== Whole-cell proteome of Mycobacterium smegmatis mc2155 control cultures [1-276 of 2767] ==

Whole-cell lysates of Mycobacterium smegmatis mc2155 control cultures were digested and measured by label-free shotgun proteomics. M. smegmatis is a fast-growing, non-pathogenic relative of Mycobacterium tuberculosis and is widely used as a model for mycobacterial physiology.

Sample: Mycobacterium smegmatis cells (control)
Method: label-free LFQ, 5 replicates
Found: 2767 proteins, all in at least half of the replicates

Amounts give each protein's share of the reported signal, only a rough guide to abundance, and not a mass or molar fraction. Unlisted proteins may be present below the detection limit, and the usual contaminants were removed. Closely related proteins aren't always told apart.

groEL2 Chaperonin GroEL 2 — 2.9%
tuf Elongation factor Tu — 1.5%
MSMEG_1807 Acetyl-/propionyl-coenzyme A carboxylase alpha chain — 1%
glpK Glycerol kinase — 0.98%
gapA Glyceraldehyde-3-phosphate dehydrogenase — 0.96%
mIHF Integration host factor — 0.94%
acnA Aconitate hydratase A — 0.88%
groEL1 Chaperonin GroEL 1 — 0.88%
eno Enolase — 0.78%
rplL 50S ribosomal protein L7/L12 — 0.78%
tsf Elongation factor Ts — 0.74%
rplJ Large ribosomal subunit protein uL10 — 0.69%
nrdE2/nrdE1 Ribonucleoside-diphosphate reductase subunit alpha 2 — 0.63%
etfA Electron transfer flavoprotein, alpha subunit — 0.62%
rpsA Small ribosomal subunit protein bS1 — 0.61%
groES Co-chaperonin GroES — 0.61%
rpoA DNA-directed RNA polymerase subunit alpha — 0.57%
MSMEG_4891 Alkyl hydroperoxide reductase C — 0.56%
MSMEG_4757 Fatty acid synthase — 0.54%
rpoC DNA-directed RNA polymerase subunit beta' — 0.52%
pnp Polyribonucleotide nucleotidyltransferase — 0.51%
MSMEG_1654 Isocitrate dehydrogenase, NADP-dependent — 0.51%
rplA Large ribosomal subunit protein uL1 — 0.51%
MSMEG_3811 Universal stress protein family protein, putative — 0.51%
MSMEG_5246 NAD(P)H nitroreductase acg — 0.49%
MSMEG_5789 Putative thiosulfate sulfurtransferase — 0.49%
atpD ATP synthase subunit beta — 0.48%
sucB Dihydrolipoamide acetyltransferase component of pyruvate dehydrogenase complex — 0.47%
MSMEG_4692 Uncharacterized protein MSMEG_4692/MSMEI_4575 — 0.47%
clpC1 ATP-dependent Clp protease ATP-binding subunit ClpC1 — 0.46%
ilvC Ketol-acid reductoisomerase (NADP(+)) — 0.46%
etfB Electron transfer flavoprotein, beta subunit — 0.45%
metK S-adenosylmethionine synthase — 0.44%
rpsF Small ribosomal subunit protein bS6 — 0.44%
tkt Transketolase — 0.44%
rpoB DNA-directed RNA polymerase subunit beta — 0.43%
sucC Succinate--CoA ligase [ADP-forming] subunit beta — 0.43%
acpM Meromycolate extension acyl carrier protein — 0.42%
serA D-3-phosphoglycerate dehydrogenase — 0.42%
MSMEG_3507 Fructose-bisphosphate aldolase class-I — 0.41%
pyk Pyruvate kinase — 0.41%
rpsI Small ribosomal subunit protein uS9 — 0.4%
rpsC Small ribosomal subunit protein uS3 — 0.4%
MSMEG_6242 Alcohol dehydrogenase, iron-containing — 0.39%
atpA ATP synthase subunit alpha — 0.38%
cspA Probable cold shock protein A — 0.38%
adk Adenylate kinase — 0.38%
MSMEG_5790 Uncharacterized protein MSMEG_5790/MSMEI_5637 — 0.38%
glnA Glutamine synthetase — 0.37%
rplO 50S ribosomal protein L15 from Mycobacterium smegmatis — 0.37%
rpsD Small ribosomal subunit protein uS4 — 0.36%
lpdA Dihydrolipoyl dehydrogenase — 0.35%
wag31 Cell wall synthesis protein Wag31 — 0.35%
MSMEG_1033 Ribonucleoside-diphosphate reductase subunit beta — 0.34%
ahcY Adenosylhomocysteinase — 0.34%
MSMEG_0372 Oxidoreductase, short chain dehydrogenase/reductase family protein — 0.34%
rplD Large ribosomal subunit protein uL4 — 0.34%
rpsG Small ribosomal subunit protein uS7 — 0.34%
MSMEG_5245 Universal stress protein family protein — 0.34%
MSMEG_4327 3-oxoacyl-[acyl-carrier-protein] synthase 1 — 0.33%
sucD Succinate--CoA ligase — 0.33%
rpmC Large ribosomal subunit protein uL29 — 0.33%
pgk Phosphoglycerate kinase — 0.32%
MSMEG_0024 Peptidyl-prolyl cis-trans isomerase — 0.32%
tig Trigger factor — 0.32%
MSMEG_5081 DUF3117 domain-containing protein — 0.31%
MSMEG_4533 Sulfate-binding protein — 0.3%
MSMEG_2408 Aldo-keto reductase MSMEG_2408/MSMEI_2347 — 0.3%
MSMEG_5273 Beta-ketoadipyl CoA thiolase — 0.3%
rplW Large ribosomal subunit protein uL23 — 0.29%
rpmA Large ribosomal subunit protein bL27 — 0.29%
aceE Pyruvate dehydrogenase E1 component — 0.29%
dnaK Chaperone protein DnaK — 0.29%
MSMEG_6761 Glycerol-3-phosphate dehydrogenase — 0.29%
ndk Nucleoside diphosphate kinase — 0.28%
rplX Large ribosomal subunit protein uL24 — 0.28%
rplF Large ribosomal subunit protein uL6 — 0.28%
rpsE Small ribosomal subunit protein uS5 — 0.28%
MSMEG_5773 Fatty acid desaturase — 0.28%
MSMEG_3932 14 kDa antigen — 0.28%
glcB Malate synthase G — 0.27%
moxR ATPase, MoxR family protein — 0.27%
MSMEG_6392 Polyketide synthase — 0.27%
MSMEG_3945 Universal stress protein family protein — 0.27%
MSMEG_1652 O-acetylhomoserine sulfhydrylase — 0.26%
MSMEG_5248 Acyl-[ACP] desaturase — 0.26%
rplR 50S ribosomal protein L18 from Mycobacterium smegmatis — 0.26%
rplE Large ribosomal subunit protein uL5 — 0.26%
rpsB Small ribosomal subunit protein uS2 — 0.26%
pepA Probable cytosol aminopeptidase — 0.26%
rho Transcription termination factor Rho — 0.26%
rpsP Small ribosomal subunit protein bS16 — 0.25%
MSMEG_4920 Probable acetyl-CoA acetyltransferase — 0.25%
rpsH Small ribosomal subunit protein uS8 — 0.25%
tal Transaldolase — 0.25%
MSMEG_2079 Alcohol dehydrogenase — 0.25%
rpsQ Small ribosomal subunit protein uS17 — 0.25%
ahpD Alkyl hydroperoxide reductase AhpD — 0.25%
fumC Fumarate hydratase class II — 0.25%
tpx Thiol peroxidase — 0.24%
rplB Large ribosomal subunit protein uL2 — 0.24%
MSMEG_5733 Universal stress protein family protein — 0.23%
MSMEG_3950 Universal stress protein MSMEG_3950/MSMEI_3859 — 0.23%
MSMEG_1813 Propionyl-CoA carboxylase beta chain — 0.23%
MSMEG_4328 3-oxoacyl-[acyl-carrier-protein] synthase 2 — 0.23%
glyA Serine hydroxymethyltransferase — 0.23%
hup DNA-binding protein HupB — 0.23%
MSMEG_1934 ATP-binding protein — 0.23%
bfrB Ferritin BfrB — 0.23%
kgd Multifunctional 2-oxoglutarate metabolism enzyme — 0.23%
MSMEG_6518 Uncharacterized protein MSMEG_6518/MSMEI_6344 — 0.23%
MSMEG_2080 Putative acyl-CoA dehydrogenase — 0.22%
fgd F420-dependent glucose-6-phosphate dehydrogenase — 0.22%
gltA Citrate synthase — 0.22%
rplV Large ribosomal subunit protein uL22 — 0.22%
rplS Large ribosomal subunit protein bL19 — 0.22%
MSMEG_0243 Haemophore haem-binding domain-containing protein — 0.22%
rplP Large ribosomal subunit protein uL16 — 0.22%
MSMEG_4646 Pyruvate synthase — 0.21%
MSMEG_0234 Metallopeptidase — 0.21%
MSMEG_6282 KanY protein — 0.21%
MSMEG_0913 Methoxy mycolic acid synthase 1 — 0.21%
ino1 Inositol-3-phosphate synthase — 0.21%
rplC Large ribosomal subunit protein uL3 — 0.2%
grpE Protein GrpE — 0.2%
MSMEG_6189 Transcriptional regulator, Crp/Fnr family protein — 0.2%
rplU Large ribosomal subunit protein bL21 — 0.19%
rpsJ Small ribosomal subunit protein uS10 — 0.19%
rplM Large ribosomal subunit protein uL13 — 0.19%
secA1 Protein translocase subunit SecA 1 — 0.19%
fadD32 Long-chain-fatty-acid--AMP ligase FadD32 — 0.19%
MSMEG_2695 35 kDa protein — 0.19%
gcvP Glycine dehydrogenase (decarboxylating) — 0.18%
rplY 50S ribosomal protein L25 from Mycobacterium smegmatis — 0.18%
MSMEG_2839 Transcriptional accessory protein — 0.18%
MSMEG_5136 Helix-turn-helix motif — 0.18%
rpmD Large ribosomal subunit protein uL30 — 0.18%
MSMEG_2081 Putative acyl-CoA dehydrogenase — 0.18%
rplQ Large ribosomal subunit protein bL17 — 0.18%
sdhA Succinate dehydrogenase flavoprotein subunit — 0.18%
ilvD Dihydroxy-acid dehydratase — 0.18%
argG Argininosuccinate synthase — 0.17%
gnd 6-phosphogluconate dehydrogenase, decarboxylating — 0.17%
MSMEG_4700 ABC-transporter protein, ATP binding component — 0.17%
frr Ribosome-recycling factor — 0.17%
rplT Large ribosomal subunit protein bL20 — 0.17%
rplN Large ribosomal subunit protein uL14 — 0.17%
glyS Glycine--tRNA ligase — 0.16%
rplI Large ribosomal subunit protein bL9 — 0.16%
MSMEG_6391 Propionyl-CoA carboxylase beta chain — 0.16%
tpiA Triosephosphate isomerase — 0.16%
gyrA DNA gyrase subunit A — 0.16%
gpmA 2,3-bisphosphoglycerate-dependent phosphoglycerate mutase — 0.16%
thrC Threonine synthase — 0.16%
rpsS Small ribosomal subunit protein uS19 — 0.16%
garA Glycogen accumulation regulator GarA — 0.16%
guaB Inosine-5-monophosphate dehydrogenase — 0.15%
prs Ribose-phosphate pyrophosphokinase — 0.15%
MSMEG_5412 Immunogenic protein MPT63 — 0.15%
MSMEG_1046 ABC-type molybdenum transport system, ATPase component — 0.15%
nusG Transcription termination/antitermination protein NusG — 0.15%
MSMEG_0919 HBHA-like protein — 0.15%
pgi Glucose-6-phosphate isomerase — 0.15%
sodA Superoxide dismutase [Mn] — 0.15%
MSMEG_0702 Monooxygenase — 0.15%
pckG Phosphoenolpyruvate carboxykinase [GTP] — 0.15%
MSMEG_3619 Short chain dehydrogenase — 0.14%
MSMEG_5538 [NADP+] succinate-semialdehyde dehydrogenase — 0.14%
MSMEG_6280 Nucleoid-associated protein MSMEG_6280 — 0.14%
polA DNA polymerase I — 0.14%
rplK Large ribosomal subunit protein uL11 — 0.14%
katG2 Catalase-peroxidase 2 — 0.14%
MSMEG_1603 Uncharacterized oxidoreductase MSMEG_1603/MSMEI_1564 — 0.13%
MSMEG_4527 Ferredoxin sulfite reductase — 0.13%
clpP ATP-dependent Clp protease proteolytic subunit — 0.13%
purL Phosphoribosylformylglycinamidine synthase subunit PurL — 0.13%
glpX Fructose-1,6-bisphosphatase — 0.13%
typA GTP-binding protein TypA/BipA — 0.13%
atpG ATP synthase gamma chain — 0.13%
dapD 2,3,4,5-tetrahydropyridine-2,6-dicarboxylate N-succinyltransferase — 0.13%
mmsA Methylmalonate-semialdehyde dehydrogenase — 0.13%
MSMEG_1165 Nucleotide-binding protein MSMEG_1165 — 0.13%
mce Methylmalonyl-CoA epimerase — 0.13%
infA Translation initiation factor IF-1 — 0.13%
mpa Proteasome-associated ATPase — 0.13%
MSMEG_4906 ThiS family protein — 0.13%
MSMEG_3620 Luciferase-like domain-containing protein — 0.12%
MSMEG_5512 Magnesium chelatase — 0.12%
guaA GMP synthase [glutamine-hydrolyzing] — 0.12%
purH Bifunctional purine biosynthesis protein PurH — 0.12%
MSMEG_0373 3-ketoacyl-CoA thiolase — 0.12%
rpsM Small ribosomal subunit protein uS13 — 0.12%
gltX Glutamate--tRNA ligase — 0.12%
orB Alpha oxoglutarate ferredoxin oxidoreductase, beta subunit — 0.12%
MSMEG_6398 Antigen 85-A — 0.12%
MSMEG_1030 Monooxygenase — 0.12%
MSMEG_2450 Adenosylmethionine--8-amino-7-oxononanoate transaminase — 0.12%
esxB ESAT-6-like protein EsxB — 0.12%
MSMEG_6452 [NADP+] succinate-semialdehyde dehydrogenase — 0.12%
asd Aspartate-semialdehyde dehydrogenase — 0.12%
mtrA DNA-binding response regulator MtrA — 0.12%
mqo Probable malate:quinone oxidoreductase — 0.12%
MSMEG_4329 Propionyl-CoA carboxylase beta chain — 0.12%
MSMEG_1341 MaoC family protein — 0.11%
MSMEG_2750 Iron-dependent repressor IdeR — 0.11%
carB Carbamoyl-phosphate synthase large chain — 0.11%
rpsO Small ribosomal subunit protein uS15 — 0.11%
MSMEG_0531 Putative acyl-CoA dehydrogenase — 0.11%
MSMEG_4957 Homoserine dehydrogenase — 0.11%
MSMEG_1809 Putative thiosulfate sulfurtransferase — 0.11%
gatB Aspartyl/glutamyl-tRNA(Asn/Gln) amidotransferase subunit B — 0.11%
MSMEG_6941 R3H domain-containing protein — 0.11%
pyrG CTP synthase — 0.11%
dnaN Beta sliding clamp — 0.11%
ftsZ Cell division protein FtsZ — 0.11%
MSMEG_3235 ABC-type amino acid transport system, secreted component — 0.11%
MSMEG_0216 3-hydroxyacyl-CoA dehydrogenase — 0.11%
fabD Malonyl CoA-acyl carrier protein transacylase — 0.11%
adhC2/adhc1 NADP-dependent alcohol dehydrogenase C 2 — 0.11%
MSMEG_5720 Putative 3-hydroxyacyl-CoA dehydrogenase — 0.11%
MSMEG_5243 Helix-turn-helix motif — 0.11%
MSMEG_1392 Alcohol dehydrogenase, class IV — 0.11%
serC Phosphoserine aminotransferase — 0.11%
pyc Pyruvate carboxylase — 0.11%
MSMEG_5639 Enoyl-CoA hydratase — 0.11%
MSMEG_2436 UPF0109 protein MSMEG_2436 — 0.11%
inhA Enoyl-[acyl-carrier-protein] reductase [NADH] — 0.1%
rpsK Small ribosomal subunit protein uS11 — 0.1%
hemL Glutamate-1-semialdehyde 2,1-aminomutase — 0.1%
pepN Aminopeptidase N — 0.1%
MSMEG_3247 Branched-chain amino acid ABC transporter substrate-binding protein — 0.1%
MSMEG_1028 Geranylgeranyl reductase — 0.1%
pyrE Orotate phosphoribosyltransferase — 0.1%
hybC Hydrogenase-2, large subunit — 0.1%
proC Pyrroline-5-carboxylate reductase — 0.1%
MSMEG_6284 Cyclopropane-fatty-acyl-phospholipid synthase — 0.1%
MSMEG_0814 Membrane protein — 0.1%
MSMEG_2407 Aldo-keto reductase MSMEG_2407/MSMEI_2346 — 0.1%
purS Phosphoribosylformylglycinamidine synthase subunit PurS — 0.1%
MSMEG_6459 Ferredoxin-dependent glutamate synthase 1 — 0.099%
MSMEG_5715 Luciferase-like domain-containing protein — 0.099%
infC Translation initiation factor IF-3 — 0.099%
gyrB DNA gyrase subunit B — 0.098%
leuS Leucine--tRNA ligase — 0.097%
MSMEG_6257 Aspartokinase — 0.097%
greA Transcription elongation factor GreA — 0.096%
prcA Proteasome subunit alpha — 0.096%
mabA 3-oxoacyl-[acyl-carrier-protein] reductase MabA — 0.096%
ilvE Branched-chain-amino-acid aminotransferase — 0.095%
mftD Pre-mycofactocin synthase — 0.095%
MSMEG_5721 Acetyl-CoA acetyltransferase — 0.095%
leuB 3-isopropylmalate dehydrogenase — 0.094%
MSMEG_6191 Translation initiation inhibitor — 0.094%
pdxS Pyridoxal 5'-phosphate synthase subunit PdxS — 0.094%
MSMEG_2261 DUF1641 domain-containing protein — 0.093%
MSMEG_6746 Oxidoreductase, aldo/keto reductase family protein — 0.093%
alaS Alanine--tRNA ligase — 0.092%
ilvB Acetolactate synthase — 0.092%
mps2 Linear gramicidin synthetase subunit D — 0.091%
ssb Single-stranded DNA-binding protein — 0.09%
ychF Ribosome-binding ATPase YchF — 0.09%
pks Polyketide synthase — 0.09%
aroG Phospho-2-dehydro-3-deoxyheptonate aldolase AroG — 0.089%
argS Arginine--tRNA ligase — 0.089%
aceA Isocitrate lyase — 0.089%
atpC ATP synthase epsilon chain — 0.089%
sufC FeS assembly ATPase SufC — 0.089%
MSMEG_6431 Nucleoid-associated protein EspR — 0.088%
MSMEG_4985 Carbonic anhydrase — 0.088%
MSMEG_3618 Alanine and proline-rich secreted protein apa — 0.088%
MSMEG_6092 Lsr2 protein — 0.088%
MSMEG_2727 Glutamate binding protein — 0.086%
leuC 3-isopropylmalate dehydratase large subunit — 0.086%
gcvT Aminomethyltransferase — 0.086%
MSMEG_4722 Short-chain dehydrogenase — 0.085%
MSMEG_4684 Ribose 5-phosphate isomerase — 0.085%

The chaperonin GroEL2 and elongation factor Tu lead the list, ahead of glycolytic enzymes, ribosomal proteins and RNA polymerase subunits. The nucleoid-associated integration host factor mIHF and glycerol kinase also rank among the most abundant proteins. High glycerol kinase fits growth on glycerol, the usual carbon source in mycobacterial media.